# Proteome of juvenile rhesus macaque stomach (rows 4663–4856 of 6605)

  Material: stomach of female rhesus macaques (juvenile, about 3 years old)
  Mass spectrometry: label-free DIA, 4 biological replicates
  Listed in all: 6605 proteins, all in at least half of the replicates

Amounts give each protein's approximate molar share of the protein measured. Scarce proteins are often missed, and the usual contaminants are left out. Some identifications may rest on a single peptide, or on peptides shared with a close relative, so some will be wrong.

| rank | id | accession | description | share (ppm) | found in |
| --- | --- | --- | --- | --- | --- |
| 4663 | ME1 | G7MPT7 | Malic enzyme | 5.1 | 4/4 |
| 4664 | EGK_02980 | G7N3P9 | Heme oxygenase 1 | 5.1 | 4/4 |
| 4665 | TSC22D2 | G7MJI6 | TSC22 domain family member 2 | 5.1 | 4/4 |
| 4666 | A0A1D5Q2F0 | A0A1D5Q2F0 |  | 5.1 | 4/4 |
| 4667 | CIB1 | G7MVY1 | Calcium and integrin-binding protein 1 | 5.1 | 4/4 |
| 4668 | VPS8 | A0A1D5QK10 | Vacuolar protein sorting-associated protein 8 homolog | 5.1 | 4/4 |
| 4669 | EGK_06766 | G7NBG0 | Palmitoyltransferase | 5.1 | 3/4 |
| 4670 | EGK_10917 | G7NLQ9 | Serine/threonine-protein kinase VRK3 | 5.1 | 4/4 |
| 4671 | NENF | F6UN10 | Neudesin | 5.1 | 4/4 |
| 4672 | EGK_09993 | G7NML3 | Protein FAM31C | 5.1 | 4/4 |
| 4673 | TRIM4 | A0A1D5QX36 | RING-type E3 ubiquitin transferase | 5.1 | 4/4 |
| 4674 | REPS1 | F6XHI9 | RALBP1 associated Eps domain containing 1 | 5.1 | 4/4 |
| 4675 | A0A1D5Q6V5 | A0A1D5Q6V5 |  | 5.1 | 4/4 |
| 4676 | NME7 | A0A1D5Q4C4 | NME/NM23 family member 7 | 5.1 | 4/4 |
| 4677 | NCF1 | F6SL33 | Neutrophil cytosolic factor 1 | 5.1 | 4/4 |
| 4678 | MYO5C | A0A1D5QQV9 | Myosin VC | 5.1 | 4/4 |
| 4679 | TBC1D1 | A0A1D5QBW6 | TBC1 domain family member 1 | 5.1 | 4/4 |
| 4680 | FXR2 | F6ZDG6 | FMR1 autosomal homolog 2 | 5.1 | 4/4 |
| 4681 | AKT2 | F6QE96 | non-specific serine/threonine protein kinase | 5.1 | 4/4 |
| 4682 | KIAA1217 | I0FTG1 | Sickle tail protein homolog isoform 1 | 5 | 4/4 |
| 4683 | PPIP5K2 | A0A1D5Q532 | Inositol hexakisphosphate and diphosphoinositol-pentakisphosphate kinase | 5 | 4/4 |
| 4684 | A0A1D5RHY7 | A0A1D5RHY7 |  | 5 | 4/4 |
| 4685 | A0A1D5QK00 | A0A1D5QK00 |  | 5 | 4/4 |
| 4686 | PPP4R3A | H9EMJ9 | SMEK homolog 1 | 5 | 4/4 |
| 4687 | STX6 | A0A1D5QLN2 | Syntaxin 6 | 5 | 4/4 |
| 4688 | DIS3L2 | F6U7D2 | DIS3-like exonuclease 2 | 5 | 4/4 |
| 4689 | URI1 | A0A1D5QYH3 | Protein NNX3 | 5 | 4/4 |
| 4690 | F7GAP2 | F7GAP2 |  | 5 | 4/4 |
| 4691 | JAM3 | A0A1D5RED4 | Junctional adhesion molecule C | 5 | 4/4 |
| 4692 | ASF1A | F6WJH0 | Anti-silencing function 1A histone chaperone | 5 | 4/4 |
| 4693 | EGK_18623 | G7MWV7 | Ig-like domain-containing protein | 5 | 3/4 |
| 4694 | SETD3 | F7DAH4 | protein-histidine N-methyltransferase | 5 | 4/4 |
| 4695 | EGK_07620 | G7NFN4 | BAG family molecular chaperone regulator 1 | 5 | 4/4 |
| 4696 | H6PD | A0A1D5QL44 | Hexose-6-phosphate dehydrogenase/glucose 1-dehydrogenase | 5 | 4/4 |
| 4697 | ABCD1 | F7ENC7 | ATP binding cassette subfamily D member 1 | 5 | 4/4 |
| 4698 | PKP3 | F7CA43 | Plakophilin 3 | 5 | 3/4 |
| 4699 | A0A1D5Q5X1 | A0A1D5Q5X1 |  | 5 | 3/4 |
| 4700 | KAT6B | F7E3A7 | histone acetyltransferase | 5 | 4/4 |
| 4701 | MZT2B | F7FMB4 | Mitotic spindle organizing protein 2B | 5 | 4/4 |
| 4702 | MYO1A | F6Z7K1 | Unconventional myosin-Ia | 5 | 4/4 |
| 4703 | COQ4 | H9Z9L5 | Ubiquinone biosynthesis protein COQ4 homolog, mitochondrial | 5 | 4/4 |
| 4704 | MAD2L1 | F7ANB7 | Mitotic spindle assembly checkpoint protein MAD2A | 5 | 3/4 |
| 4705 | VPS35L | A0A1D5QJC8 | VPS35 endosomal protein-sorting factor-like | 5 | 4/4 |
| 4706 | DIMT1 | F6X5A5 | rRNA adenine N(6)-methyltransferase | 5 | 4/4 |
| 4707 | RFFL | A0A1D5R358 | RING-type E3 ubiquitin transferase | 5 | 3/4 |
| 4708 | GRIPAP1 | G7NR85 | GRIP1 associated protein 1 | 5 | 4/4 |
| 4709 | PNO1 | F7HKB6 | Partner of NOB1 homolog | 5 | 4/4 |
| 4710 | PKLR | F7FI39 | Pyruvate kinase | 5 | 4/4 |
| 4711 | B3GLCT | A0A1D5QQ31 | Beta-1,3-glucosyltransferase | 5 | 4/4 |
| 4712 | EGK_12111 | G7MJS7 | Phosphoinositide 3-kinase regulatory subunit 4 | 5 | 4/4 |
| 4713 | TTC39A | F6RY30 | Tetratricopeptide repeat domain 39A | 5 | 4/4 |
| 4714 | FHL5 | F7F0V6 | Four and a half LIM domains protein 5 | 5 | 3/4 |
| 4715 | MS4A1 | A0A1D5QH81 | Membrane-spanning 4-domains subfamily A member 1 | 5 | 3/4 |
| 4716 | SCFD2 | F7H4G0 | Sec1 family domain containing 2 | 5 | 4/4 |
| 4717 | PLEK | F7HM67 | Pleckstrin | 5 | 4/4 |
| 4718 | CLASP2 | A0A1D5QPZ1 | CLIP-associating protein 1 | 5 | 4/4 |
| 4719 | EGK_03210 | G7N4F9 | Arylsulfatase A | 5 | 4/4 |
| 4720 | A0A1D5QFW4 | A0A1D5QFW4 |  | 5 | 4/4 |
| 4721 | EGK_09178 | G7NJS8 | Poly [ADP-ribose] polymerase | 5 | 4/4 |
| 4722 | NFS1 | F7CHF9 | Cysteine desulfurase | 5 | 4/4 |
| 4723 | GULP1 | F7HDM0 | PTB domain-containing engulfment adapter protein 1 | 5 | 4/4 |
| 4724 | F7HTW4 | F7HTW4 |  | 5 | 4/4 |
| 4725 | EGK_12364 | G7NQU1 | Transducin beta-like protein 3 | 5 | 4/4 |
| 4726 | KCNAB2 | F7GD90 | Voltage-gated potassium channel subunit beta-2 | 5 | 4/4 |
| 4727 | STAMBP | F6XZX0 | STAM-binding protein | 4.9 | 4/4 |
| 4728 | NEDD4L | A0A1D5Q099 | E3 ubiquitin-protein ligase NEDD4-like | 4.9 | 4/4 |
| 4729 | EGK_10760 | G7NMY3 | Optic atrophy 3 protein | 4.9 | 4/4 |
| 4730 | DDHD2 | G7MZ47 | DDHD domain containing 2 | 4.9 | 4/4 |
| 4731 | RAP1GAP2 | A0A1D5RJB0 | RAP1 GTPase activating protein 2 | 4.9 | 4/4 |
| 4732 | TBC1D10A | I0FHJ4 | TBC1 domain family member 10A | 4.9 | 4/4 |
| 4733 | PES1 | F6WSE9 | Pescadillo homolog | 4.9 | 4/4 |
| 4734 | NAGLU | H9FHF3 | Alpha-N-acetylglucosaminidase | 4.9 | 4/4 |
| 4735 | GTF2F1 | A0A1D5R7P4 | Transcription initiation factor IIF subunit alpha | 4.9 | 4/4 |
| 4736 | NIF3L1 | F7B590 | NIF3-like protein 1 | 4.9 | 4/4 |
| 4737 | MARS2 | F7HR31 | Methionine--tRNA ligase, mitochondrial | 4.9 | 3/4 |
| 4738 | CMC1 | A0A1D5R8Q1 | COX assembly mitochondrial protein | 4.9 | 4/4 |
| 4739 | A0A1D5QEF8 | A0A1D5QEF8 |  | 4.9 | 3/4 |
| 4740 | EGK_06841 | G7NBS2 | Caspase-1 | 4.9 | 3/4 |
| 4741 | A0A1D5QD33 | A0A1D5QD33 |  | 4.9 | 4/4 |
| 4742 | NRBP1 | A0A1D5RIC5 | Nuclear receptor-binding protein | 4.9 | 4/4 |
| 4743 | RALGAPA1 | F7G7T2 | Ral GTPase activating protein catalytic subunit alpha 1 | 4.9 | 4/4 |
| 4744 | SEMA4D | F7FCM4 | Semaphorin-4D | 4.9 | 4/4 |
| 4745 | NUP214 | H9EWA1 | Nuclear pore complex protein Nup214 | 4.9 | 4/4 |
| 4746 | MRPL57 | F6VXN0 | Mitochondrial ribosomal protein L57 | 4.9 | 4/4 |
| 4747 | A0A1D5QV17 | A0A1D5QV17 |  | 4.9 | 4/4 |
| 4748 | KIAA0319L | F7G1C0 | KIAA0319 like | 4.9 | 4/4 |
| 4749 | PHYKPL | F6XR52 | 5-phosphohydroxy-L-lysine phospho-lyase | 4.9 | 4/4 |
| 4750 | A0A1D5QGA7 | A0A1D5QGA7 |  | 4.9 | 4/4 |
| 4751 | STX8 | A0A1D5QV19 | Syntaxin-8 | 4.9 | 4/4 |
| 4752 | TRAPPC12 | F6QS63 | Trafficking protein particle complex subunit 12 | 4.9 | 4/4 |
| 4753 | ACOT8 | F7G1E9 | Acyl-coenzyme A thioesterase 8 | 4.9 | 4/4 |
| 4754 | A0A1D5QC18 | A0A1D5QC18 |  | 4.9 | 4/4 |
| 4755 | SMARCD3 | A0A1D5QRE3 | SWI/SNF related, matrix associated, actin dependent regulator of chromatin, subfamily d, member 3 | 4.9 | 4/4 |
| 4756 | ADA2 | F7GX39 | Adenosine deaminase 2 | 4.9 | 4/4 |
| 4757 | CWC27 | H9FNL7 | Spliceosome-associated protein CWC27 homolog | 4.9 | 4/4 |
| 4758 | PIP4K2A | F6TM02 | Phosphatidylinositol 5-phosphate 4-kinase type-2 alpha | 4.9 | 4/4 |
| 4759 | EGK_13124 | G7NQA0 | Mitochondrial inner membrane m-AAA protease component paraplegin | 4.9 | 4/4 |
| 4760 | PPM1B | F6XPC8 | Protein phosphatase 1B | 4.9 | 4/4 |
| 4761 | EGK_12525 | G7NPP7 | Phospholipase A2 | 4.9 | 4/4 |
| 4762 | ARHGAP45 | A0A1D5QK66 | Rho GTPase-activating protein 45 | 4.9 | 4/4 |
| 4763 | PTPRE | G7N1E0 | Receptor-type tyrosine-protein phosphatase | 4.9 | 3/4 |
| 4764 | SLC25A40 | F7H3V4 | Mitochondrial glutathione transporter SLC25A40 | 4.9 | 4/4 |
| 4765 | TBC1D15 | A0A1D5QL52 | TBC1 domain family member 15 | 4.9 | 4/4 |
| 4766 | EGK_12750 | G7NP90 | T-cell immunomodulatory protein | 4.9 | 4/4 |
| 4767 | DDX41 | F7G4G3 | Probable ATP-dependent RNA helicase DDX41 | 4.9 | 4/4 |
| 4768 | CPTP | F6RDA0 | Ceramide-1-phosphate transfer protein | 4.9 | 4/4 |
| 4769 | NPNT | A0A1D5Q1N7 | Nephronectin | 4.9 | 4/4 |
| 4770 | F6UW16 | F6UW16 |  | 4.9 | 4/4 |
| 4771 | ATG4B | H9FN11 | Cysteine protease | 4.9 | 4/4 |
| 4772 | ABCF3 | A0A1D5REV5 | ATP-binding cassette sub-family F member 3 | 4.9 | 4/4 |
| 4773 | RNASEH2A | F6U5A6 | Ribonuclease | 4.9 | 4/4 |
| 4774 | MSH6 | F6UF63 | DNA mismatch repair protein | 4.9 | 4/4 |
| 4775 | INSR | A0A1D5QCC6 | Tyrosine-protein kinase receptor | 4.9 | 4/4 |
| 4776 | SCYL2 | F7HDE5 | SCY1-like protein 2 | 4.9 | 4/4 |
| 4777 | PRKCH | F7BAN8 | Protein kinase C | 4.8 | 4/4 |
| 4778 | THOC2 | F6RSZ2 | THO complex subunit 2 | 4.8 | 4/4 |
| 4779 | USP39 | F6ZVX7 | ubiquitinyl hydrolase 1 | 4.8 | 4/4 |
| 4780 | F7CRC2 | F7CRC2 |  | 4.8 | 4/4 |
| 4781 | LYRM1 | F7AIT7 | LYR motif containing 1 | 4.8 | 4/4 |
| 4782 | SMG8 | F7HS41 | Nonsense-mediated mRNA decay factor SMG8 | 4.8 | 4/4 |
| 4783 | A0A1D5R8P4 | A0A1D5R8P4 |  | 4.8 | 4/4 |
| 4784 | MPRIP | A0A1D5R342 | Myosin phosphatase Rho-interacting protein | 4.8 | 4/4 |
| 4785 | EGK_16402 | G7MV20 | Zinc finger RNA-binding protein | 4.8 | 4/4 |
| 4786 | A0A1D5QXU4 | A0A1D5QXU4 |  | 4.8 | 4/4 |
| 4787 | A0A1D5QDD6 | A0A1D5QDD6 |  | 4.8 | 4/4 |
| 4788 | PRRC2C | F7GIJ3 | Proline rich coiled-coil 2C | 4.8 | 4/4 |
| 4789 | EIF4EBP3 | F6ZH85 | Eukaryotic translation initiation factor 4E binding protein 3 | 4.8 | 4/4 |
| 4790 | EBNA1BP2 | F7H747 | rRNA-processing protein EBP2 | 4.8 | 4/4 |
| 4791 | FKBP15 | F7HLN9 | peptidylprolyl isomerase | 4.8 | 4/4 |
| 4792 | REP15 | F7DXW2 | RAB15 effector protein | 4.8 | 4/4 |
| 4793 | PDCD11 | F7EXB8 | Protein RRP5 homolog | 4.8 | 4/4 |
| 4794 | RBM22 | A0A1D5RB86 | Pre-mRNA-splicing factor RBM22 | 4.8 | 4/4 |
| 4795 | F7GZA6 | F7GZA6 |  | 4.8 | 3/4 |
| 4796 | POPDC2 | F6RE89 | Popeye domain containing 2 | 4.8 | 2/4 |
| 4797 | PI4KA | F6XII4 | Phosphatidylinositol 4-kinase alpha | 4.8 | 4/4 |
| 4798 | A0A1D5QPG3 | A0A1D5QPG3 |  | 4.8 | 4/4 |
| 4799 | SSNA1 | F7G3I8 | SS nuclear autoantigen 1 | 4.8 | 4/4 |
| 4800 | HEXIM1 | F7BGX2 | HEXIM P-TEFb complex subunit 1 | 4.8 | 4/4 |
| 4801 | A0A1D5QCN4 | A0A1D5QCN4 |  | 4.8 | 3/4 |
| 4802 | EGK_03623 | G7N6X5 | Bax inhibitor 1 | 4.8 | 4/4 |
| 4803 | UBE2Q1 | F7CQS7 | E2 ubiquitin-conjugating enzyme | 4.8 | 4/4 |
| 4804 | PRKG1 | F7G3L7 | cGMP-dependent protein kinase | 4.8 | 4/4 |
| 4805 | F6VTE1 | F6VTE1 |  | 4.8 | 3/4 |
| 4806 | FOXRED1 | F7HSU5 | FAD-dependent oxidoreductase domain-containing protein 1 | 4.8 | 3/4 |
| 4807 | A0A1D5RI42 | A0A1D5RI42 |  | 4.8 | 4/4 |
| 4808 | SLAIN2 | H9YXL5 | SLAIN motif family member 2 | 4.8 | 4/4 |
| 4809 | KDM3B | I0FSK5 | Lysine-specific demethylase | 4.8 | 4/4 |
| 4810 | PPP1R9B | F7G993 | Protein phosphatase 1 regulatory subunit 9B | 4.8 | 4/4 |
| 4811 | BRCA2 | F7ER68 | BRCA2 DNA repair associated | 4.8 | 4/4 |
| 4812 | HECTD1 | H9FSK0 | E3 ubiquitin-protein ligase | 4.8 | 4/4 |
| 4813 | SOWAHC | F7GZJ1 | Sosondowah ankyrin repeat domain family member C | 4.8 | 3/4 |
| 4814 | A0A1D5Q4K9 | A0A1D5Q4K9 |  | 4.8 | 4/4 |
| 4815 | NOC2L | F7GQM7 | NOC2 like nucleolar associated transcriptional repressor | 4.8 | 4/4 |
| 4816 | UPF2 | F7HDY5 | UPF2 regulator of nonsense mediated mRNA decay | 4.8 | 4/4 |
| 4817 | CBL | A0A1D5RFE7 | E3 ubiquitin-protein ligase CBL | 4.8 | 4/4 |
| 4818 | ANAPC4 | F7EU41 | Anaphase-promoting complex subunit 4 | 4.8 | 4/4 |
| 4819 | AKAP9 | F7BZE8 | A-kinase anchoring protein 9 | 4.8 | 4/4 |
| 4820 | ARSB | A0A1D5RJP5 | Arylsulfatase B | 4.8 | 4/4 |
| 4821 | RARS2 | F7HQP9 | Probable arginine--tRNA ligase, mitochondrial | 4.7 | 3/4 |
| 4822 | EGK_14330 | G7MNA3 | AIG1-type G domain-containing protein | 4.7 | 4/4 |
| 4823 | A0A1D5QCL9 | A0A1D5QCL9 |  | 4.7 | 4/4 |
| 4824 | FBXO4 | F6Z9D2 | F-box only protein 4 | 4.7 | 4/4 |
| 4825 | SH3BP4 | F6T6Y1 | SH3 domain-binding protein 4 | 4.7 | 4/4 |
| 4826 | SHPK | F7E3K0 | Sedoheptulokinase | 4.7 | 4/4 |
| 4827 | RBFOX1 | A0A1D5Q505 | RNA binding protein fox-1 homolog 1 | 4.7 | 4/4 |
| 4828 | F6WW12 | F6WW12 |  | 4.7 | 4/4 |
| 4829 | OSBPL8 | A0A1D5R0T7 | Oxysterol-binding protein | 4.7 | 4/4 |
| 4830 | PRKCI | A0A1D5RJL1 | Protein kinase C | 4.7 | 4/4 |
| 4831 | EGK_01080 | F7HGZ3 | UDENN domain-containing protein | 4.7 | 3/4 |
| 4832 | MTM1 | F6Z4P3 | Myotubularin | 4.7 | 4/4 |
| 4833 | GON7 | G7MZ17 | GON7 subunit of KEOPS complex | 4.7 | 4/4 |
| 4834 | LEMD3 | F7CQM6 | Inner nuclear membrane protein Man1 | 4.7 | 4/4 |
| 4835 | FGL2 | F7HKS2 | Fibroleukin | 4.7 | 4/4 |
| 4836 | NBN | F7GAU2 | Nibrin | 4.7 | 4/4 |
| 4837 | GALNS | F7DJ55 | N-acetylgalactosamine-6-sulfatase | 4.7 | 4/4 |
| 4838 | F7C956 | F7C956 |  | 4.7 | 4/4 |
| 4839 | A0A1D5RBY6 | A0A1D5RBY6 |  | 4.7 | 4/4 |
| 4840 | THADA | F6XSA4 | tRNA (32-2'-O)-methyltransferase regulator THADA | 4.7 | 4/4 |
| 4841 | VPS37B | A0A1D5QWC6 | VPS37B subunit of ESCRT-I | 4.7 | 4/4 |
| 4842 | CCNY | I0FLH7 | Cyclin Y | 4.7 | 4/4 |
| 4843 | LRCH4 | G7MNU9 | Leucine-rich repeat and calponin homology domain-containing protein 4 | 4.7 | 4/4 |
| 4844 | CHD8 | F6VDD8 | Chromodomain-helicase-DNA-binding protein 8 | 4.7 | 4/4 |
| 4845 | ARFRP1 | G7N417 | ADP-ribosylation factor-related protein 1 | 4.7 | 4/4 |
| 4846 | RNF40 | F7HL62 | E3 ubiquitin protein ligase | 4.7 | 4/4 |
| 4847 | F7GVL9 | F7GVL9 |  | 4.7 | 2/4 |
| 4848 | DAAM1 | F7GYE9 | Disheveled-associated activator of morphogenesis 1 | 4.7 | 4/4 |
| 4849 | EGK_00358 | G7MHG4 | Leucine zipper protein 1 | 4.7 | 4/4 |
| 4850 | UBE2F | A0A1D5QMB4 | Ubiquitin conjugating enzyme E2 F (putative) | 4.7 | 4/4 |
| 4851 | DMAC2L | A0A1D5R4H8 | ATP synthase subunit s, mitochondrial | 4.7 | 4/4 |
| 4852 | APBB3 | F7FZU7 | Steroid receptor RNA activator 1 | 4.7 | 4/4 |
| 4853 | HDAC6 | F7GBF5 | Protein deacetylase HDAC6 | 4.7 | 4/4 |
| 4854 | PITPNM1 | F7H788 | Membrane-associated phosphatidylinositol transfer protein 1 isoform a | 4.7 | 4/4 |
| 4855 | REPS2 | F7BRK9 | RALBP1 associated Eps domain containing 2 | 4.7 | 4/4 |
| 4856 | CHCHD6 | A0A1D5Q786 | Coiled-coil-helix-coiled-coil-helix domain containing 6 | 4.7 | 4/4 |